== ILV5, Ketol-acid reductoisomerase, mitochondrial in Saccharomyces cerevisiae ==

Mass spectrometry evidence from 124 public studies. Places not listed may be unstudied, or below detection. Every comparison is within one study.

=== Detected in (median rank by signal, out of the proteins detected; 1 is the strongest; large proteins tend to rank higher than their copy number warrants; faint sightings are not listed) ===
* cultured cells	no. 57 of 2700 (98 studies, middle half 38 to 100)
* meiotic cells	no. 88 of 2600 (1 study)
* colonies	no. 98 of 2500 (1 study)
* yeast bread (Triticum aestivum with Saccharomyces cerevisiae)	no. 100 of 1400 (1 study)

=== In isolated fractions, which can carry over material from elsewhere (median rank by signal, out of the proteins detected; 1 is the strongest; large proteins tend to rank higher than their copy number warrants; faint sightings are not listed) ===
* cultured cells, 3,000 g pellet	no. 4 of 3900 (1 study)
* cultured cells, 1,000 g pellet	no. 4 of 3900 (1 study)
* cultured cells, mitochondria	no. 7 of 2600 (7 studies, 4 to 10)
* cultured cells, nucleus	no. 12 of 3400 (2 studies, 6 to 18)
* cultured cells, 6,000 g pellet	no. 25 of 4000 (1 study)
* cultured cells, soluble fraction	no. 24 of 2200 (4 studies, 20 to 100)
* cultured cells, vacuoles	no. 72 of 1600 (4 studies, 5 to 82)
* cultured cells, vacuolar membrane	no. 100 of 2600 (1 study)
* cultured cells, insoluble fraction	no. 120 of 3000 (2 studies, 99 to 140)
* cultured cells, monosome fraction F1	no. 85 of 1000 (1 study)
* cultured cells, polysome fraction F2 (disomes)	no. 91 of 920 (1 study)
* cultured cells, polysome fraction F3	no. 110 of 840 (1 study)
* cultured cells, polysome fraction F4	no. 110 of 810 (1 study)
* cultured cells, heavy polysome fraction F5	no. 120 of 680 (1 study)
* cultured cells, chromatin	no. 350 of 4300 (2 studies, 200 to 500)
* cultured cells, ribosomes	no. 340 of 1900 (1 study)

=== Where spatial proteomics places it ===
* mitochondrion	yeast cells

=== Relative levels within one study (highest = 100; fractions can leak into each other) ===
* fractions of cultured cells: whole 100, crude membranes 32, ER membranes, Rtn1 immunoisolation 11, carbonate-washed membranes 11
* fractions of cultured cells: 50 kDa filter retentate 100, 100 kDa filter retentate 26, 30 kDa filter retentate 21
* fractions of cultured cells: 3,000 g pellet 100, 1,000 g pellet 94, 6,000 g pellet 29, 12,000 g pellet 1, down to 24,000 g pellet 1

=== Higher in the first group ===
* soluble fraction of Saccharomyces cerevisiae cultures; 46 °C for 30 min vs 25 °C: 1.6-fold (n=3)

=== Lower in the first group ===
* wild-type Saccharomyces cerevisiae cells grown in SCD medium; tunicamycin (4 h) vs untreated: 1.5-fold (n=4)
* Saccharomyces cerevisiae chemostat cultures at dilution rate 0.2 per hour; nitrogen limitation (C/N 30) vs carbon limitation: 1.6-fold (n=2)
* Saccharomyces cerevisiae chemostat cultures at dilution rate 0.2 per hour; nitrogen limitation (C/N 50) vs carbon limitation: 1.7-fold (n=2)
* Saccharomyces cerevisiae chemostat cultures at dilution rate 0.2 per hour; nitrogen limitation (C/N 115) vs carbon limitation: 1.9-fold (n=2)
* Saccharomyces cerevisiae cells grown in synthetic complete glucose medium; ups1Δ vs wild type: 1.7-fold (n=4)
* sucrose gradient fractions of formaldehyde-crosslinked cytoplasmic extracts from Saccharomyces cerevisiae BY4741 cells; 0.45 mM H2O2 (15 min) vs untreated, monosome fraction: 2-fold (n=4)
* sucrose gradient fractions of formaldehyde-crosslinked cytoplasmic extracts from Saccharomyces cerevisiae BY4741 cells; 10 mM 3-AT (15 min) vs untreated, monosome fraction: 1.7-fold (n=4)
* mitochondria isolated from Saccharomyces cerevisiae YPH499 cells; 37 °C vs 23 °C in wild type: 1.9-fold (n=4)

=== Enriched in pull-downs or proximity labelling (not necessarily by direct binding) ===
* Protein A affinity purifications from Saccharomyces cerevisiae mitochondria; Mic60-PA pull-down vs untagged wild-type control: 11-fold (n=4)
* Psd1-His containing complexes from mitochondria of Saccharomyces cerevisiae; Psd1-His vs untagged wild type: 3.7-fold (n=4)

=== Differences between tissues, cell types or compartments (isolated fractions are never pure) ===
* high-speed sedimentation fractions of cross-linked lysate of Saccharomyces cerevisiae cells expressing Myc-tagged Tpk3; pellet vs supernatant fraction, unstressed: 13-fold lower (n=3)
* Saccharomyces cerevisiae cells expressing Elo3 bait grown in SCD complete medium; Elo3-isolated ER membranes vs whole cell lysate: 7.6-fold lower (n=3)
* Saccharomyces cerevisiae cells expressing Rtn1 bait grown in SCD complete medium; Rtn1-isolated ER membranes vs whole cell lysate: 6.7-fold lower (n=3)

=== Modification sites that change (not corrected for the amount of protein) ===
* S355 phosphorylation (P06168): Saccharomyces cerevisiae cells grown in SD medium; heat shock vs exponential growth, both untreated: quantified only in exponential untreated (n=3)